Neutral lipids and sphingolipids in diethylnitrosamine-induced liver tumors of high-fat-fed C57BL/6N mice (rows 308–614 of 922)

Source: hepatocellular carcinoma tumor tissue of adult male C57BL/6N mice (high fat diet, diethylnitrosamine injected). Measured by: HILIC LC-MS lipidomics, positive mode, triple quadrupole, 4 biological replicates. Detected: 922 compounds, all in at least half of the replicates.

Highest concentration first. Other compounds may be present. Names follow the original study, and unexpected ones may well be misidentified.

compound	detected_in
DG 14:1_18:1	4/4
TG 16:1_36:5	4/4
DG 16:0_18:3	4/4
TG 18:3_38:6	4/4
TG 22:4_32:0	4/4
TG 22:5_38:3	4/4
TG 16:0_40:9	4/4
TG 20:3_40:5	4/4
TG 20:2_38:6	4/4
TG 16:0_44:11	4/4
TG 22:4_38:5	4/4
TG 22:4_32:1	4/4
DG 16:1_18:0	3/4
TG 20:5_38:6	4/4
TG 18:1_40:9	4/4
DG 16:0_22:4	3/4
DG 16:0_16:0	4/4
DG 20:4_22:6	4/4
TG 16:0_36:6	4/4
DG 14:0_18:1	4/4
TG 18:0_40:4	4/4
TG 18:2_38:7	4/4
TG 18:1_36:6	4/4
TG 22:5_40:6	4/4
TG 20:5_36:1	4/4
DG 14:1_22:5	4/4
CE 14:1	2/4
TG 22:6_40:8	4/4
TG 22:4_34:3	4/4
TG 18:1_42:10	4/4
TG 20:2_34:0	3/4
TG 22:5_38:2	4/4
TG 20:4_32:2	4/4
TG 18:2_40:2	4/4
DG 18:2_20:1	4/4
TG 22:5_40:7	4/4
Cer 18:1;O2/16:0	4/4
TG 16:1_40:8	4/4
Cer 18:1;O2/22:4	4/4
DG 18:2_20:3	4/4
TG 18:2_40:3	4/4
TG 16:1_42:7	4/4
TG 18:0_32:2	4/4
TG 18:0_42:7	4/4
DG 16:0_18:0	4/4
TG 22:4_38:3	4/4
TG 22:6_36:0	4/4
TG 18:0_42:6	4/4
TG 22:6_42:6	4/4
TG 18:1_44:7	4/4
TG 20:4_36:5	4/4
TG 20:4_42:6	4/4
TG 20:5_38:4	4/4
TG 18:1_44:6	4/4
TG 22:5_40:5	4/4
TG 16:1_40:4	4/4
TG 18:2_38:8	4/4
SM 18:1;O2/24:0	4/4
TG 22:6_42:7	4/4
TG 22:5_34:0	4/4
TG 22:4_40:6	4/4
DG 22:6_22:6	4/4
DG 16:1_20:0	4/4
CE 22:2	2/4
MG 20:0	4/4
DG 14:1_20:5	4/4
DG 16:0_20:2	4/4
TG 16:1_42:6	4/4
TG 18:1_40:10	4/4
TG 18:0_38:7	4/4
TG 20:5_38:5	4/4
TG 20:5_36:4	4/4
TG 22:2_36:3	4/4
TG 20:4_38:7	4/4
TG 18:2_42:5	4/4
DG 14:0_22:6	4/4
TG 22:4_38:2	4/4
TG 22:2_34:2	4/4
DG 14:0_14:1	4/4
TG 22:4_40:7	4/4
TG 18:0_42:8	4/4
Cer 18:1;O2/24:0	4/4
SM 18:1;O2/18:0	4/4
TG 20:2_40:6	4/4
TG 20:4_42:7	4/4
DG 14:1_18:0	3/4
TG 18:3_34:0	4/4
DG 18:2_18:3	4/4
TG 20:4_40:8	4/4
DG 18:0_20:3	4/4
DG 16:1_20:4	4/4
TG 18:2_42:8	4/4
TG 20:5_38:3	4/4
HexCer 18:1;O2/22:2	4/4
DG 18:2_20:2	4/4
TG 18:3_40:7	4/4
TG 18:0_42:10	4/4
TG 18:3_40:6	4/4
TG 20:2_40:7	4/4
DG 18:2_22:5	4/4
DG 14:0_20:5	4/4
TG 18:3_40:5	4/4
TG 18:1_44:10	4/4
TG 16:0_44:9	4/4
TG 20:3_32:2	4/4
TG 18:1_44:12	4/4
TG 18:1_42:4	4/4
DG 14:0_22:1	3/4
TG 18:1_44:9	4/4
TG 22:4_34:0	4/4
TG 18:1_44:8	4/4
TG 22:5_32:2	4/4
DG 18:1_20:5	4/4
DG 18:0_20:0	4/4
TG 18:0_42:9	4/4
DG 14:0_18:2	4/4
TG 20:3_36:5	4/4
DG 18:2_22:4	4/4
TG 20:5_32:0	4/4
TG 20:5_38:2	4/4
TG 16:0_44:6	4/4
TG 22:6_42:5	4/4
TG 20:3_40:4	4/4
TG 18:2_36:0	3/4
TG 16:1_34:4	4/4
TG 20:2_40:5	4/4
TG 16:0_40:10	4/4
DG 18:1_22:0	4/4
TG 22:6_34:4	4/4
TG 20:4_42:5	4/4
TG 16:0_44:7	4/4
TG 20:2_36:5	4/4
TG 22:5_36:5	4/4
DG 20:3_22:6	4/4
TG 18:0_34:4	4/4
DG 18:0_18:0	4/4
TG 20:5_32:1	4/4
TG 22:4_40:5	4/4
DG 16:1_22:0	3/4
TG 16:0_44:8	4/4
TG 20:3_40:8	4/4
TG 18:2_36:6	4/4
TG 20:5_34:3	4/4
TG 16:0_42:11	4/4
TG 20:5_40:6	4/4
TG 20:2_32:2	4/4
TG 22:5_38:7	4/4
DG 16:0_22:2	3/4
TG 18:3_32:2	4/4
TG 20:5_40:7	4/4
TG 20:3_42:6	4/4
Cer 18:1;O2/22:3	4/4
HexCer 18:1;O2/22:0	4/4
TG 16:1_38:8	4/4
DG 20:0_20:1	4/4
DG 18:2_20:5	4/4
DG 16:1_16:1	3/4
TG 16:1_40:3	4/4
DG 16:1_20:3	3/4
TG 18:2_42:9	4/4
TG 20:3_38:7	4/4
TG 20:4_34:4	4/4
TG 16:1_40:2	4/4
DG 16:0_22:0	2/4
DG 18:1_22:2	4/4
TG 22:6_42:8	4/4
TG 16:0_42:4	4/4
HexCer 18:1;O2/16:0	4/4
TG 16:1_42:8	4/4
TG 16:1_38:7	4/4
TG 18:1_44:11	4/4
DG 16:1_20:5	3/4
TG 18:3_40:4	4/4
TG 22:6_36:6	4/4
TG 20:3_42:7	4/4
TG 22:2_36:1	4/4
TG 20:5_34:0	4/4
Cer 18:1;O2/18:0	4/4
TG 18:0_38:8	4/4
TG 18:0_40:3	4/4
TG 22:5_40:4	4/4
DG 18:2_22:0	4/4
DG 14:1_22:0	3/4
DG 22:5_22:6	4/4
TG 18:3_36:5	4/4
TG 18:0_44:10	4/4
DG 16:1_18:3	3/4
TG 22:5_40:8	4/4
DG 16:1_22:4	3/4
TG 18:0_40:2	4/4
DG 20:1_22:6	4/4
DG 14:0_20:1	4/4
TG 22:4_32:2	4/4
TG 20:4_42:8	4/4
TG 22:6_38:8	4/4
TG 18:1_36:0	3/4
DG 20:0_22:4	3/4
TG 22:6_42:9	4/4
TG 18:0_40:9	4/4
TG 20:3_34:4	4/4
SM 18:1;O2/20:0	4/4
TG 22:6_40:3	4/4
DG 18:1_22:1	3/4
TG 20:5_40:5	4/4
DG 22:4_22:6	4/4
TG 22:2_32:2	4/4
DG 20:0_20:3	4/4
TG 18:2_40:9	4/4
DG 20:0_22:0	4/4
TG 18:0_36:6	4/4
TG 20:2_40:4	4/4
Cer 18:1;O2/22:1	4/4
TG 20:4_38:8	4/4
TG 18:0_44:12	4/4
TG 18:2_42:10	4/4
TG 22:2_36:4	4/4
TG 18:1_42:11	4/4
TG 22:2_34:3	4/4
TG 18:2_44:7	4/4
TG 22:6_42:10	4/4
TG 20:4_40:3	4/4
DG 14:1_22:6	2/4
TG 18:0_42:5	4/4
TG 22:5_42:6	4/4
TG 18:2_44:6	4/4
TG 20:4_42:9	4/4
TG 20:2_34:4	4/4
SM 18:1;O2/22:1	4/4
DG 20:4_20:4	4/4
TG 16:1_42:5	4/4
Cer 18:1;O2/20:2	4/4
MG 20:2	4/4
TG 20:3_40:2	4/4
TG 20:2_42:7	4/4
TG 22:5_34:4	4/4
TG 16:1_36:6	4/4
DG 20:4_22:0	4/4
TG 22:5_42:7	4/4
DG 14:0_22:0	2/4
TG 22:4_36:5	4/4
Cer 18:1;O2/22:6	4/4
MG 18:1	4/4
TG 20:4_40:2	4/4
TG 18:3_40:3	4/4
TG 20:4_42:10	4/4
DG 14:0_16:0	2/4
TG 20:3_42:8	4/4
TG 22:4_40:8	4/4
TG 22:2_34:4	4/4
TG 20:2_40:8	4/4
TG 18:2_44:8	4/4
TG 18:2_42:4	4/4
TG 20:5_40:4	4/4
TG 44:12_22:6	4/4
DG 18:3_20:4	4/4
TG 18:0_44:9	4/4
DG 22:0_22:6	4/4
TG 16:1_42:10	4/4
TG 22:2_38:6	4/4
DG 16:1_20:1	3/4
TG 22:6_40:2	4/4
Cer 18:0;O2/24:1	4/4
Cer 18:1;O2/20:0	4/4
TG 20:4_36:6	4/4
TG 18:2_40:10	4/4
DG 20:0_22:1	3/4
TG 22:2_32:1	4/4
TG 18:0_44:11	4/4
TG 18:3_40:8	4/4
TG 22:4_38:7	4/4
TG 22:4_40:4	4/4
TG 18:2_44:9	4/4
TG 22:4_42:7	4/4
TG 20:3_38:8	4/4
TG 18:2_44:10	4/4
DG 18:3_20:2	3/4
DG 14:0_20:4	2/4
TG 20:3_40:3	4/4
DG 18:3_18:3	3/4
DG 20:0_20:0	4/4
TG 20:2_38:7	4/4
DG 20:1_22:5	3/4
Cer 18:1;O2/14:0	4/4
TG 18:0_44:7	4/4
TG 20:3_42:5	4/4
TG 18:3_42:7	4/4
TG 22:4_42:6	4/4
TG 22:2_38:4	4/4
DG 18:3_20:0	3/4
DG 20:1_20:4	4/4
TG 18:3_42:6	4/4
TG 18:3_34:4	4/4
TG 44:10_22:6	4/4
TG 20:4_44:12	4/4
TG 20:2_42:6	4/4
TG 22:2_34:0	3/4
TG 22:6_44:9	4/4
MG 18:0	4/4
TG 22:2_32:0	4/4
TG 22:2_38:5	4/4
TG 20:2_40:2	4/4
TG 16:1_40:9	4/4
TG 18:2_44:11	4/4
TG 20:4_44:10	4/4
TG 22:2_38:3	4/4
TG 22:5_36:0	3/4
Cer 18:1;O2/20:5	4/4